SLAIN motif-containing protein 1 (SLAIN1), Homo sapiens

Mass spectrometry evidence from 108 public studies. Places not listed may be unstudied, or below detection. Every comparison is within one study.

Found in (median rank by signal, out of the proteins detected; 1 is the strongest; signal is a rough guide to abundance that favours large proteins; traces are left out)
Merkel cell carcinoma xenograft tumor (Homo sapiens with Mus musculus)  #1600 of 11000 (1 study)
OCI-AML3 cells  #2100 of 5100 (2 studies, 1900 to 2400)
RS4;11 cells  #2700 of 5800 (1 study)
U-87 MG cells  #3300 of 7400 (1 study)
KBM-7 cells  #3400 of 7500 (1 study)
SK-N-BE(2) cells  #3500 of 7600 (1 study)
Mast97 cells  #3700 of 8700 (1 study)
MM.1S cells  #3500 of 7000 (3 studies, 3000 to 4400)
Flp-In T-REx 293 cells  #3800 of 8300 (1 study)
iPSC-derived cardiac cells  #3500 of 6800 (1 study)
AML cells  #3500 of 6600 (1 study)
MV4-11 cells  #3700 of 7400 (1 study)
22Rv1 cells  #3400 of 6100 (2 studies, 2200 to 4600)
lung  #4000 of 8800 (1 study)
MM6 cells  #3300 of 5900 (1 study)
HEK293 cells  #3800 of 7700 (15 studies, middle half 2800 to 4400)
Kasumi-1 cells  #3400 of 5900 (1 study)
Huh7 cells  #4200 of 8700 (2 studies, 3200 to 5100)
KCNR cells  #4200 of 8700 (1 study)
Mono-Mac-6 cells  #3500 of 6000 (1 study)
RC-K8 cells  #4000 of 7800 (1 study)
HEK293T cells  #3800 of 7200 (12 studies, middle half 3500 to 4100)
MAST109 cells  #4200 of 8700 (1 study)
SH-SY5Y cells  #4200 of 8700 (5 studies, 3400 to 6400)
iPSC-derived neurons  #4000 of 7400 (2 studies, 3700 to 4300)
HepG2 cells  #4100 of 7800 (1 study)
QBI-293 cells  #4000 of 7000 (1 study)
Jurkat cells  #4200 of 7600 (4 studies, 3200 to 5300)
cortical organoids  #3800 of 6100 (1 study)
brain  #3900 of 6300 (1 study)
Flp-In 293 cells  #4300 of 7700 (1 study)
naive T cells  #3600 of 5400 (1 study)
T-REx-293 cells  #4100 of 7100 (2 studies, 3400 to 4900)
MCF-7 cells  #4300 of 7400 (1 study)
293T cells (Homo sapiens with Severe acute respiratory syndrome coronavirus 2)  #4300 of 7600 (1 study)
293T cells  #4300 of 7600 (1 study)
Ramos cells  #4000 of 6600 (1 study)
A549-ACE2 cells (Homo sapiens with Severe acute respiratory syndrome coronavirus 2)  #3600 of 5200 (1 study)
iPSC-derived midbrain progenitor cells  #4100 of 6700 (1 study)
THP-1 cells  #4300 of 7100 (1 study)
MD55A3 cells  #4600 of 7700 (1 study)
SEM cells  #4800 of 8100 (1 study)
U937 cells  #4600 of 7300 (1 study)
induced pluripotent stem cells  #4800 of 8000 (5 studies, 2600 to 5900)
NALM-6 cells  #4900 of 8100 (1 study)
medulloblastoma  #5000 of 8200 (1 study)
medulloblastoma tumor  #5000 of 8300 (1 study)
JJN-3 cells  #5100 of 8400 (1 study)
A673 cells  #4400 of 6300 (1 study)
iPSC-derived dopaminergic neurons  #5400 of 8800 (1 study)
LNCaP AI cells  #4700 of 6700 (1 study)
CD34+ hematopoietic stem/progenitor cells  #4800 of 7000 (1 study)
OPM-2 cells  #5200 of 8100 (1 study)
LNCaP cells  #5500 of 8800 (1 study)
Huh7 cells (Homo sapiens with Severe acute respiratory syndrome coronavirus 2)  #5100 of 7600 (1 study)
cerebral organoids  #5300 of 7800 (1 study)
embryoid bodies  #6000 of 9500 (1 study)
HEK293 Flp-In cells  #5700 of 8400 (1 study)
glioblastoma cells  #5800 of 8700 (2 studies, 4600 to 7000)
HAP1 cells  #5900 of 8500 (3 studies, 4800 to 6000)
lymphoma cell lines  #6300 of 9100 (1 study)
embryonic stem cells  #6300 of 9000 (3 studies, 4300 to 6600)

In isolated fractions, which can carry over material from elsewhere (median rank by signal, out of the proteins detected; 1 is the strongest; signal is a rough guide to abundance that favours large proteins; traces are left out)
HEK293F cells, sucrose cushion pellet  #200 of 2000 (1 study)
HEK293F cells, cytosol  #400 of 2900 (1 study)
KE-37 cells, centrosomes  #430 of 3000 (1 study)
Jurkat cells, extracellular vesicles  #1300 of 4600 (1 study)

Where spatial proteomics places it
nucleus (UniProt gives cytoplasm and cytoskeleton)  NCI-H1975 cells
microtubule cytoskeleton  HEK293 cells
endoplasmic reticulum  iNeurons

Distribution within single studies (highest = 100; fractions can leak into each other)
haematopoietic and lymphoid cancer cell lines 100, bone cancer cell lines 91, central nervous system cancer cell lines 33, autonomic ganglia cancer cell lines 27, down to pleura cancer cell lines 11
OCI-AML3 cells 100, RS4;11 cells 49, MM6 cells 32, U-937 cells 32, down to SIG-M5 cells 16
fractions of HEK293T cells: whole 100, microsomes 75, SEC61b-positive ER membrane vesicles 54

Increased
22Rv1 prostate cancer cells vs benign RWPE-1 cells, both in MEM — human 22Rv1 prostate cancer cells vs human RWPE-1 benign prostate epithelial cells — quantified only in 22Rv1 (n=3)
gemcitabine (20 nM, 24 h) vs untreated — human A375 melanoma cells — 2.1× (n=3)
vemurafenib (24 h) vs untreated — human A375 melanoma cells — 2.2× (n=3)
chronic heat stress 39 °C for 4 days vs 37 °C, wild type — human HEK293T cells — 1.6× (n=3)
15 µM BI8626 (24 h) vs DMSO vehicle — human HEK293T cells — quantified only in BI8626 (n=4)
day 3 of neuronal differentiation vs undifferentiated iPSCs — human KOLF2.1J iPSCs differentiated into neurons in culture — 1.7× (n=5)
day 10 of neuronal differentiation vs undifferentiated iPSCs — human KOLF2.1J iPSCs differentiated into neurons in culture — 1.6× (n=5)
day 14 of neuronal differentiation vs undifferentiated iPSCs — human KOLF2.1J iPSCs differentiated into neurons in culture — 1.7× (n=5)
LNCaP prostate cancer cells vs benign RWPE-1 cells, both in MEM — human LNCaP prostate cancer cells vs human RWPE-1 benign prostate epithelial cells — quantified only in LNCaP (n=3)
PC3 prostate cancer cells vs benign RWPE-1 cells, both in MEM — human PC3 prostate cancer cells vs human RWPE-1 benign prostate epithelial cells — quantified only in PC3 (n=3)
differentiation for 10 days vs undifferentiated, wild type — human SH-SY5Y neuroblastoma cells — 3.3× (n=3)

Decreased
embryoid body differentiation vs undifferentiated stem cells — embryoid bodies differentiated from human HS980 embryonic stem cells vs human HS980 embryonic stem cells — 1.4× (n=3)
hypoxia (1% O2, 1 week) vs normoxia (21% O2) — human HEK293 wild-type cells — 1.9× (n=3)
NDUFS2 knockout vs wild type — human HEK293T cells — 1.5× (n=3)
venetoclax-azacitidine resistant subline vs parental — human HL-60 acute myeloid leukemia cells — 1.6× (n=4)
day 8 vs day 0 of neuronal differentiation — H9 human embryonic stem cells differentiating into induced neurons by NGN2 induction — 1.5× (n=2)
day 4 of differentiation vs day 0 iPSCs — human Ff-I01 iPSCs differentiated into hepatocyte-like cells in 2D culture — 1.9× (n=2)
day 7 of differentiation vs day 0 iPSCs — human Ff-I01 iPSCs differentiated into hepatocyte-like cells in 2D culture — 2.2× (n=3)
day 9 of differentiation vs day 0 iPSCs — human Ff-I01 iPSCs differentiated into hepatocyte-like cells in 2D culture — 1.9× (n=3)
day 11 of differentiation vs day 0 iPSCs — human Ff-I01 iPSCs differentiated into hepatocyte-like cells in 2D culture — 2.2× (n=3); this study has 3 more such comparisons
10 nM R1881 vs ethanol vehicle — human LNCaP cells grown in charcoal-stripped serum medium — 2.3× (n=3)
compound T (48 h) vs DMSO — human LNCaP cells — 1.6× (n=3)
IFN-γ (48 h) vs no IFN-γ, both with negative control siRNA — human NCI-H1944 lung adenocarcinoma cells — 1.3× (n=3)
day 3 vs day 0 of neuronal induction, 2D culture — human ReNcell neural stem cells differentiated into neurons — 2.1× (n=2)
day 8 vs day 0 of neuronal induction, 2D culture — human ReNcell neural stem cells differentiated into neurons — 1.6× (n=2)
day 18 vs day 0 of neuronal induction, 2D culture — human ReNcell neural stem cells differentiated into neurons — 1.6× (n=2)
day 3 vs day 0 of neuronal induction, 3D culture — human ReNcell neural stem cells differentiated into neurons — 2.3× (n=2); this study has 2 more such comparisons
40 nM bis-HTE-dd-cGAMP for 18 h vs untreated — human THP-1 monocytic cells — 2.1× (n=4)

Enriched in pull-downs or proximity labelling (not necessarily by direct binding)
TurboID-TTC5 pull-down vs untagged cells, both DMSO — streptavidin pull-downs of biotinylated proteins from human Flp-In T-REx HEK293 cells — 3.4× (n=2)
anti-CCT3 IP vs mock IgG IP, nuclear fraction — pull-downs from the nuclear fraction of DSP-crosslinked human HEK293-F cells — quantified only in nucleus CCT3 (n=4)
BirA*-LSD1 pull-down vs BirA*-NLS — streptavidin pull-downs from human HEK293T cells transiently expressing BirA* fusion proteins — quantified only in LSD1 bait (n=3)

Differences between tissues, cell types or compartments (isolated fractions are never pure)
membrane/organelle fraction vs cytosol, resting cells — Homo sapiens CD4+ T cells — 1.7× lower (n=3)
microsomes vs cell lysate — human HEK293T cells expressing cleavable epitope-tagged SEC61b — 1.4× lower (n=3)
PC3 vs 22RV1 cells, both vehicle controls in full medium — Homo sapiens — quantified only in 22RV1 control (n=2)

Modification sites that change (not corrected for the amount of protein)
S202 phosphorylation (Q8ND83): cisplatin for 24 h vs untreated, V5-CT45 cells — human OVCAR5 ovarian cancer cells — 2.3× lower (n=4)
S403 phosphorylation (Q8ND83): SARS-CoV-2 infection (24 h) vs mock — human A549-ACE2 cells — 1.8× higher (n=3)
S403 phosphorylation (Q8ND83): cisplatin for 24 h vs untreated, V5 control cells — human OVCAR5 ovarian cancer cells — quantified only in V5 untreated (n=4)